Arf-GAP with GTPase, ANK repeat and PH domain-containing protein 2 (Agap2) in Mus musculus [Q3UHD9]

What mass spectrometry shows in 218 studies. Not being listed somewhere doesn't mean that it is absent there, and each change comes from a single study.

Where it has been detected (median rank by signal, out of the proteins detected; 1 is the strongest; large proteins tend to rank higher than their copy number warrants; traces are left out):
prefrontal cortex [no. 540 of 5600 (4 studies, 320 to 710)]
dentate gyrus [no. 710 of 3800 (2 studies, 700 to 710)]
thalamus [no. 1100 of 8800 (1 study)]
cultured hippocampal neurons [no. 840 of 4400 (1 study)]
striatum [no. 940 of 5100 (9 studies, middle half 740 to 1300)]
hippocampus [no. 940 of 4200 (42 studies, middle half 670 to 1100)]
hippocampal graft (Homo sapiens with Mus musculus) [no. 1400 of 7600 (1 study)]
induced regulatory T cells [no. 960 of 3800 (1 study)]
cerebral cortex [no. 1100 of 4800 (14 studies, middle half 630 to 1400)]
brain [no. 1200 of 5000 (41 studies, middle half 940 to 1800)]
nucleus accumbens [no. 740 of 1900 (3 studies, 650 to 2300)]
naive CD4+ T cells [no. 1100 of 3800 (3 studies, 900 to 1900)]
activated CD4+ T cells [no. 1300 of 4600 (2 studies, 800 to 1800)]
cortex [no. 1400 of 5400 (2 studies, 1000 to 1800)]
frontal cortex [no. 1400 of 5400 (2 studies, 1200 to 1600)]
hippocampal slice culture [no. 860 of 1800 (1 study)]
corpus callosum [no. 1500 of 5100 (2 studies, 910 to 2000)]
medial prefrontal cortex [no. 1000 of 2400 (1 study)]
mixed forebrain culture [no. 1200 of 3300 (1 study)]
hippocampal neurons [no. 2000 of 7300 (2 studies, 1900 to 2100)]
forebrain excitatory neurons [no. 1700 of 4700 (1 study)]
olfactory bulb [no. 1500 of 3600 (3 studies, 350 to 1700)]
blood myeloid cells [no. 2000 of 6000 (1 study)]
γδT17 cells [no. 2000 of 6100 (1 study)]
primary neurons [no. 2700 of 9200 (1 study)]
hippocampal CA pyramidal cell layer [no. 1800 of 3800 (1 study)]
dentate gyrus granule cell layer [no. 1800 of 3700 (1 study)]
hypothalamus [no. 2300 of 6300 (5 studies, 1600 to 2900)]
Th17 cells [no. 2300 of 6000 (1 study)]
cytotoxic T cells [no. 2400 of 6600 (5 studies, 1800 to 2500)]
Th2 cells [no. 2600 of 7200 (2 studies, 2300 to 2900)]
cortical neurons [no. 2300 of 5500 (6 studies, 1600 to 3600)]
motor cortex [no. 1400 of 2100 (1 study)]
fetal liver HSPCs [no. 1900 of 3800 (1 study)]
natural killer cells [no. 2100 of 4600 (2 studies, 2100 to 2200)]
CD8+ T cells [no. 2600 of 6800 (10 studies, middle half 2100 to 4000)]
midbrain [no. 2300 of 5100 (1 study)]
naive CD8+ T cells [no. 2300 of 4700 (2 studies, 2200 to 2400)]
mast cells [no. 2700 of 6600 (1 study)]
cortico-hippocampal neurons [no. 2100 of 3800 (1 study)]
blood basophils [no. 2100 of 3700 (1 study)]
marginal zone B cells [no. 2400 of 4900 (1 study)]
splenic marginal zone B cells [no. 2400 of 4900 (1 study)]
bone marrow neutrophils [no. 2300 of 4200 (1 study)]
cortical neurons (Mus musculus with West Nile virus) [no. 2500 of 4800 (1 study)]
cerebellum [no. 2900 of 6300 (6 studies, 1800 to 3700)]
forebrain [no. 2500 of 4700 (2 studies, 1100 to 3900)]
T cells [no. 3200 of 7400 (1 study)]
CD4+ T cells [no. 3100 of 7100 (7 studies, 1900 to 4200)]
bone marrow inflammatory monocytes [no. 3200 of 6700 (1 study)]
lymph node T cells [no. 3300 of 7000 (1 study)]
thymus [no. 3500 of 7800 (3 studies, 2300 to 5100)]
B cells [no. 3300 of 6800 (2 studies, 3100 to 3500)]
blood progenitor cells [no. 3700 of 8300 (1 study)]
calvaria [no. 2700 of 4600 (1 study)]
spleen B cells [no. 3300 of 5900 (2 studies, 3200 to 3300)]
activated splenocytes [no. 3000 of 5000 (1 study)]
retina [no. 3500 of 5900 (2 studies, 2600 to 4300)]
spinal cord macrophages [no. 4300 of 8400 (1 study)]
distal colon [no. 3700 of 6000 (1 study)]
pelvis [no. 3700 of 6100 (1 study)]
activated B cells [no. 4300 of 7800 (2 studies, 4300 to 4400)]
femur [no. 3900 of 6200 (1 study)]
spleen [no. 4500 of 8200 (4 studies, 2600 to 5300)]
microglia [no. 4600 of 7400 (1 study)]
bone marrow [no. 5200 of 7600 (2 studies, 4300 to 6100)]

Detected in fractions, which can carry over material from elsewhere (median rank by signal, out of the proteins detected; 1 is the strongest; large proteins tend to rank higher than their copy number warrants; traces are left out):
brain, extracellular vesicles [no. 250 of 3700 (1 study)]
cerebral cortex, synaptoneurosomes [no. 510 of 8600 (1 study)]
hippocampus, FACS-sorted mossy fiber synaptosomes [no. 270 of 2400 (1 study)]
cerebral cortex, synaptic fraction [no. 250 of 1700 (1 study)]
hippocampus, autophagic vesicles [no. 270 of 1800 (1 study)]
brain, membranes [no. 430 of 4300 (2 studies, 430 to 440)]
cerebral cortex, synaptosomes [no. 710 of 6400 (2 studies, 370 to 1100)]
inferior colliculus, synaptosome-enriched P2 fraction [no. 640 of 4700 (1 study)]
hippocampus, synaptic membranes [no. 530 of 2900 (1 study)]
striatum, synaptic membranes [no. 540 of 3000 (1 study)]
brain, synaptoneurosomes [no. 650 of 4300 (1 study)]
striatum synaptosomes, synaptosomes [no. 520 of 2500 (1 study)]
prefrontal cortex, synaptic membranes [no. 620 of 3100 (1 study)]
hippocampus, synaptosomes [no. 790 of 4900 (4 studies, 330 to 930)]
cerebral cortex, cytosol [no. 1100 of 8200 (1 study)]
hippocampus, cytosol [no. 1100 of 7800 (1 study)]
forebrain, integral membranes [no. 560 of 1900 (1 study)]
hippocampus, P2 membrane fraction [no. 710 of 2900 (1 study)]
synaptosomes [no. 800 of 3000 (1 study)]
frontal cortex, synaptosomes [no. 890 of 3000 (1 study)]
striatum, synaptosomes [no. 1900 of 7800 (1 study)]

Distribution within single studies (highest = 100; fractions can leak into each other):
brain 100, kidney 21, liver 19
hippocampus 100, cerebral cortex 91, cerebellum 26
brain 100, liver 13, kidney 12
brain 100, bone marrow 15, spleen 11
dorsal spinal cord 100
hippocampus 100, frontal cortex 100, olfactory bulb 88, septum 80, down to cerebellum 21

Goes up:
primary B cells from mouse lymph nodes | MYCi361 vs untreated, both activated | 1.9-fold (n=3)
neocortex lysate of CD-1 mice | P0 vs E17 | 2.2-fold (n=3)
spleen of C57BL/6J mice | 4 weeks vs 1 week of age | 3.1-fold (n=10)

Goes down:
primary B cells from mouse lymph nodes | activated vs naive | 5.8-fold (n=3)
CD19+ B cells sorted from lymph nodes of adult C57BL/6 mice | LPS and IL-4 (24 h) vs naive | 2.7-fold (n=3)
B cells purified from lymph nodes of adult C57BL/6 mice | anti-CD40 (40 h) vs naive | 1.5-fold (n=3)
B cells purified from lymph nodes of adult C57BL/6 mice | anti-CD40 + IL-4 (40 h) vs naive | 2.3-fold (n=3)
B cells purified from lymph nodes of adult C57BL/6 mice | anti-IgM (40 h) vs naive | 2.3-fold (n=3)
B cells purified from lymph nodes of adult C57BL/6 mice | anti-IgM + anti-CD40 (40 h) vs naive | 3.2-fold (n=3); this study has 2 more such comparisons
membrane fraction of bone marrow cells from INR leukemic mice co-cultured with bone marrow endothelial cells | Compound 27 Elovl1 inhibitor (7 days) vs vehicle | 1.7-fold (n=3)
primary CD4+ T cells from mice transduced with an empty vector | CD3/CD28 activation for 48 h vs non-stimulated, empty vector | 1.9-fold (n=4)
CD8+ T cells from wild-type mice | CD3/CD28 stimulation for 48 h vs not stimulated, Foxk1 knockout | 2.5-fold (n=4)
distal colon of mice | treated vs untreated | 2.1-fold (n=8)

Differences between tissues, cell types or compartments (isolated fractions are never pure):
Mus musculus | brain capillary fraction vs whole brain lysate | 3.5-fold lower (n=4)
Mus musculus | isolated brain endothelial cells vs full brain tissue | 83-fold lower (n=4)
Mus musculus synaptic membranes | cerebellum vs hippocampus, males | 6.3-fold lower (n=4)
Mus musculus | cerebellum vs frontal cortex | 4.5-fold lower (n=8)
Mus musculus | dorsal spinal cord vs dorsal root ganglia | quantified only in Spinal cord (n=6)
Mus musculus | kidney vs brain | 4.9-fold lower (n=2)
Mus musculus | kidney vs brain | 8.5-fold lower (n=2)
Mus musculus | liver vs brain | 5.3-fold lower (n=2)
Mus musculus | liver vs brain | 7.9-fold lower (n=2)
Mus musculus | thymus vs spleen | 1.5-fold higher (n=3)

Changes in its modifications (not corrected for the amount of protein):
S1172 phosphorylation (Q3UHD9): cultured hippocampal neurons from mouse embryos (DIV21) | high KCl (56 mM, 5 min) vs low KCl (5.6 mM, 5 min) | 1.4-fold higher (n=4)
S1172+S1175 phosphorylation (Q3UHD9): cortex of 4-6 week-old mice | TrkC D240A;D242A knock-in vs wild type | 1.5-fold higher (n=4)
S167 phosphorylation (Q3UHD9): cultured hippocampal neurons from mouse embryos (DIV21) | high KCl (56 mM, 5 min) vs low KCl (5.6 mM, 5 min) | 2.8-fold lower (n=4)
S168 phosphorylation (Q3UHD9): cultured hippocampal neurons from mouse embryos (DIV21) | high KCl (56 mM, 5 min) vs low KCl (5.6 mM, 5 min) | 3.6-fold lower (n=4)
S175 phosphorylation (Q3UHD9): hippocampus of adult male C57BL/6N mice | pilocarpine-induced status epilepticus vs mock treatment, both 4 h after, diazepam given to both | 1.7-fold higher (n=4)
S262 phosphorylation (Q3UHD9): cultured hippocampal neurons from mouse embryos (DIV21) | high KCl (56 mM, 5 min) vs low KCl (5.6 mM, 5 min) | 2-fold lower (n=4)
S284 phosphorylation (Q3UHD9): cortex of 4-6 week-old mice | TrkC D240A;D242A knock-in vs wild type | 1.3-fold lower (n=4)
S424 phosphorylation (Q3UHD9): hippocampus of adult male C57BL/6N mice | pilocarpine-induced status epilepticus vs mock treatment, both 4 h after, diazepam given to both | 1.4-fold lower (n=4)
S54 phosphorylation (Q3UHD9): hippocampus of adult male C57BL/6N mice | pilocarpine-induced status epilepticus vs mock treatment, both 4 h after, diazepam given to both | 1.6-fold lower (n=4)
S642 phosphorylation (Q3UHD9): cortex of 4-6 week-old mice | TrkC D240A;D242A knock-in vs wild type | 1.3-fold higher (n=4)
S642 phosphorylation (Q3UHD9): hippocampus of adult male C57BL/6N mice | pilocarpine-induced status epilepticus vs mock treatment, both 4 h after, diazepam given to both | 1.4-fold higher (n=4)
S656 phosphorylation (Q3UHD9): hippocampus of 4-week-old mice | TrkC D240A;D242A knock-in vs wild type | 1.3-fold lower (n=4)
S656+S659 phosphorylation (Q3UHD9): cortex of 4-6 week-old mice | TrkC D240A;D242A knock-in vs wild type | 1.4-fold higher (n=4)
S666 phosphorylation (Q3UHD9): hippocampus of adult male C57BL/6N mice | pilocarpine-induced status epilepticus vs mock treatment, both 24 h after, diazepam given to both | 1.8-fold higher (n=4)
S684 phosphorylation (Q3UHD9): hippocampus of adult male C57BL/6N mice | pilocarpine-induced status epilepticus vs mock treatment, both 4 h after, diazepam given to both | 1.4-fold higher (n=4)
S821 phosphorylation (Q3UHD9): cultured hippocampal neurons from mouse embryos (DIV21) | high KCl (56 mM, 5 min) vs low KCl (5.6 mM, 5 min) | 1.8-fold lower (n=4)
S821 phosphorylation (Q3UHD9): hippocampus of adult male C57BL/6N mice | pilocarpine-induced status epilepticus vs mock treatment, both 4 h after, diazepam given to both | 1.9-fold higher (n=4)
S821 phosphorylation (Q3UHD9): hippocampus of adult male C57BL/6N mice | pilocarpine-induced status epilepticus vs mock treatment, both 24 h after, diazepam given to both | 1.6-fold higher (n=4)
S833+T838 phosphorylation (Q3UHD9): cortex of 4-6 week-old mice | TrkC D240A;D242A knock-in vs wild type | 1.3-fold higher (n=4)
S856+S859 phosphorylation (Q3UHD9): cortex of 4-6 week-old mice | TrkC D240A;D242A knock-in vs wild type | 1.3-fold higher (n=4)
S923 phosphorylation (Q3UHD9): hippocampus of adult male C57BL/6N mice | pilocarpine-induced status epilepticus vs mock treatment, both 4 h after, diazepam given to both | 1.5-fold higher (n=4)
T1078 phosphorylation (Q3UHD9): hippocampus of adult male C57BL/6N mice | pilocarpine-induced status epilepticus vs mock treatment, both 4 h after, diazepam given to both | 1.5-fold higher (n=4)
T381 phosphorylation (Q3UHD9): hippocampus of adult male C57BL/6N mice | pilocarpine-induced status epilepticus vs mock treatment, both 4 h after, diazepam given to both | 1.4-fold lower (n=4)
T641 phosphorylation (Q3UHD9): hippocampus of adult male C57BL/6N mice | pilocarpine-induced status epilepticus vs mock treatment, both 4 h after, diazepam given to both | 1.4-fold higher (n=4)
T838 phosphorylation (Q3UHD9): cultured hippocampal neurons from mouse embryos (DIV21) | high KCl (56 mM, 5 min) vs low KCl (5.6 mM, 5 min) | 2.1-fold higher (n=4)
T838 phosphorylation (Q3UHD9): hippocampus of adult male C57BL/6N mice | pilocarpine-induced status epilepticus vs mock treatment, both 4 h after, diazepam given to both | 1.6-fold lower (n=4)